## Synaptojanin 2 binding protein (SYNJ2BP), Macaca fascicularis

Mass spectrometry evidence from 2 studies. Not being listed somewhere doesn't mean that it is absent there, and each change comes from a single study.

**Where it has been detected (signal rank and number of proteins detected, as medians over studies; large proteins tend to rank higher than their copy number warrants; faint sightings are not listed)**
liver  #1200 of 4300 (1 study)
spinal cord  #1900 of 5200 (1 study)
cerebral cortex  #3300 of 5300 (1 study)